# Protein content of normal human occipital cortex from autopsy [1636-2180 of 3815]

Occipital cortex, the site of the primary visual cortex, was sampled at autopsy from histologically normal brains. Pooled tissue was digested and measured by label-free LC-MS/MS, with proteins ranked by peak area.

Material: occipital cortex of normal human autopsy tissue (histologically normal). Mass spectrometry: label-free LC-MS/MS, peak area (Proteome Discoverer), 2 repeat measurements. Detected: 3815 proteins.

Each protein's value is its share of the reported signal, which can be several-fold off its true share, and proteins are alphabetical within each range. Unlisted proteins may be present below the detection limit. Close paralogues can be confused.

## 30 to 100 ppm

* ACOT9
* ADSS2
* AGFG1
* AKR7A3
* ANK1
* AP1G1
* AP1M1
* ARPP19
* ATAD3A
* ATP2C1
* ATP5MF
* BLMH
* C11orf54
* CAVIN1
* CCAR2
* CHL1
* CLIC4
* CMPK2
* COL1A1
* COPA
* COQ9
* CPE
* CROCC
* CRTAC1
* CUL1
* CYB5R2
* DBT
* DDAH2
* DDX6
* DEFA3
* DIABLO
* DIP2C
* DTD1
* EIF3A
* ERLEC1
* ETHE1
* FABP7
* FDPS
* FLNC
* FUNDC2
* GDPD1
* GMPPA
* GPD1
* HYCC2
* IARS1
* IPO7
* IQGAP1
* IQSEC3
* JAM3
* KIAA1217
* KPNA1
* KPNA6
* LAMTOR3
* LARS1
* LGI3
* LMNB1
* MACF1
* MAP3K3
* MECP2
* MESD
* MMUT
* MVP
* MXRA7
* NUDT4
* OPALIN
* PACSIN2
* PHF24
* PHPT1
* PIK3C3
* PIP5K1C
* PSMA3
* PTBP2
* RAB22A
* RARS1
* RHEB
* ROCK1
* RPL35
* SLC12A2
* SND1
* SNPH
* SORT1
* SPARCL1
* SPP1
* TBCD
* TGM2
* TMEM11
* TMEM126A
* TMEM33
* TNPO1
* TSFM
* TXNRD2
* UBA3
* UBA5
* UBQLN2
* USP13
* VBP1
* VPS51
* XPNPEP1

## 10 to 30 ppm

* ABCB8
* ABR
* ABRACL
* ACAD8
* ACAN
* ACSF3
* ACSS1
* ADAM10
* AFG2A
* AIFM3
* AIMP1
* AIMP2
* AIP
* AKR1C1
* AKR1C2
* AKR1C3
* AKT3
* ANKS1B
* ANXA11
* ANXA7
* APOL2
* APOOL
* AQP1
* ARCN1
* ARHGAP35
* ARHGEF11
* ARHGEF6
* ARL2
* ARMC10
* ARPC5
* ASPH
* ATG3
* ATG4B
* ATL2
* ATP5IF1
* ATPAF1
* B4GAT1
* BAIAP2
* BCLAF1
* BPNT1
* BRSK1
* BRSK2
* BTBD8
* C1QC
* C2CD2L
* C2CD5
* C8orf82
* CACNA2D3
* CACNB1
* CACNB3
* CACNB4
* CACNG2
* CALU
* CAMK4
* CAMKK1
* CAMKK2
* CAND2
* CARNS1
* CASK
* CAT
* CBSL
* CBX3
* CCDC6
* CCNY
* CDKN1B
* CELF1
* CENPV
* CETN2
* CHCHD2
* CHGB
* CHID1
* CHMP4B
* CHP1
* CISD2
* CLIC1
* CNN3
* COL1A2
* COPB1
* COPG1
* COPS2
* COPS5
* COPS8
* COPZ1
* COQ8A
* CORO1B
* CPNE1
* CPPED1
* CRAT
* CREG1
* CRK
* CROCC2
* CSNK2A2
* CTNND2
* CYB5R1
* CYTH2
* CYTH3
* D2HGDH
* DAB2IP
* DAZAP1
* DCAF7
* DCLK2
* DCPS
* DEK
* DGKE
* DHRS7
* DHX15
* DIRAS1
* DMD
* DMXL1
* DNAJA4
* DNAJC25
* DPP10
* DTNA
* DUT
* DYNC1I2
* DYNLT1
* EEF1E1
* EFR3B
* EFTUD2
* EGFR
* EHD2
* EIF2A
* EIF2S3
* EIF3C
* EIF3F
* EIF3G
* EIF3J
* EIF3K
* EIF4G2
* EPDR1
* EPM2AIP1
* ERO1A
* ETFDH
* EWSR1
* EXOC2
* F3
* FBLL1
* FBXO41
* FDX1
* FDXR
* FECH
* FKBP3
* FKBP8
* FLNB
* FMNL2
* FMNL3
* FRRS1L
* FSD1
* FSD1L
* FUBP1
* FUOM
* FXR1
* G3BP2
* GABARAPL1
* GABBR1
* GAD2
* GALK1
* GART
* GATM
* GBA2
* GC
* GCDH
* GFER
* GGT7
* GLTP
* GMPPB
* GMPR2
* GMPS
* GNG12
* GPHN
* GRIA1
* GRIPAP1
* GRK2
* GSK3B
* GSPT1
* GSTT1
* GSTZ1
* GUCY1A1
* GUCY1B1
* HARS1
* HDAC2
* HDGF
* HIBCH
* HMGA1
* HMGCL
* HMOX2
* HNRNPLL
* HSPA13
* HTT
* IARS2
* IST1
* ITGAV
* ITGB1
* ITIH4
* ITPR2
* ITPR3
* ITSN1
* ITSN2
* IVD
* JAM2
* KARS1
* KCNAB1
* KCNC1
* KHDRBS1
* KIF1A
* KIFAP3
* KLC1
* KLC2
* KPNA3
* LAMP1
* LINGO1
* LNPK
* LPP
* LRP1
* LRRC57
* LRRC8A
* LYPLAL1
* LZTFL1
* M6PR
* MAP2K6
* MAPK8
* MAPK8IP3
* MARK2
* MARS1
* MAT1A
* MBNL1
* MECR
* MFN2
* MGLL
* MIX23
* MLEC
* MOB4
* MPC1
* MPDU1
* MPP1
* MPST
* MTX1
* MTX3
* MYO18A
* NAE1
* NAP1L5
* NDUFAF4
* NDUFB2
* NDUFB5
* NEO1
* NFS1
* NLN
* NME3
* NRBP1
* NRN1
* NUDCD3
* NUDT5
* NUMB
* OAT
* OGA
* OGT
* OLFM1
* OSBPL1A
* OXSR1
* PACS1
* PARVB
* PCDH7
* PCP4
* PCYT2
* PDAP1
* PDCD10
* PDK2
* PDPK1
* PGM2
* PGP
* PICK1
* PITHD1
* PITRM1
* PLAA
* PLCD1
* PLCXD3
* PLIN3
* PLS3
* PLSCR4
* PLXNA2
* PLXNB1
* PNPLA6
* POR
* PPFIA1
* PPFIA2
* PPFIA4
* PPFIBP1
* PPM1A
* PPP1R21
* PPP2R5B
* PPP2R5C
* PPP2R5D
* PPP2R5E
* PRELP
* PRKAA1
* PRKCE
* PRKCSH
* PRPSAP2
* PRUNE1
* PRXL2B
* PSIP1
* PSMA2
* PSMD12
* PSMD13
* PSMD6
* PSMD7
* PSMD9
* PSME1
* PTMS
* PTP4A1
* PTP4A2
* PTPRE
* PTRH2
* PTRHD1
* PURB
* QKI
* RAB23
* RAB31
* RAB3GAP1
* RAB3GAP2
* RAB6D
* RABGGTA
* RALGAPB
* RAP1GAP
* RAPGEF6
* RBBP4
* RBBP7
* RBM14
* RBX1
* RDH11
* RGS7BP
* RMND1
* RNASET2
* RNF20
* RPA3
* RPL13A
* RPL17
* RPL28
* RPL32
* RPL34
* RPL38
* RPL8
* RPL9
* RPN2
* RPS11
* RPS4Y1
* RRAS
* RRAS2
* SBDS
* SCARB2
* SCFD1
* SCG5
* SCN4A
* SCN9A
* SCP2
* SDR39U1
* SEC24C
* SEC31A
* SEMA4D
* SERINC1
* SERPING1
* SF3B1
* SF3B3
* SH3GLB1
* SH3KBP1
* SIRT3
* SIRT5
* SLC25A1
* SLC25A24
* SLC25A27
* SLC25A42
* SLC32A1
* SLC8A2
* SNRNP70
* SNRPB
* SNRPD2
* SNX27
* SNX4
* SNX5
* SNX6
* SOD2
* SORD
* SPART
* SRGAP3
* SRP14
* SRP68
* SRR
* SRSF11
* SRSF2
* SSBP1
* STAM
* STAMBPL1
* STAT1
* STK32C
* STMN3
* STOM
* STRN
* SUCLG2
* SYAP1
* SYNJ2BP
* TBC1D9B
* TCEAL5
* TCEAL6
* TECR
* TIAM2
* TIGAR
* TIMM44
* TIPRL
* TMCO1
* TMEM43
* TMLHE
* TMOD1
* TMX4
* TNPO3
* TNS1
* TNS2
* TNS3
* TOM1L2
* TPP2
* TRA2B
* TRIM28
* TRIM3
* TRNT1
* TSC22D2
* TTC17
* TXNDC12
* UBA6
* UBE2I
* UBE2K
* UBR4
* UPF1
* USP46
* VPS26B
* VPS33A
* VPS4A
* VWA8
* WASF1
* WASL
* WDR13
* WDR33
* WDR37
* WDR82
* WIPI2
* WNK1
* WNK2
* XPO7
* YKT6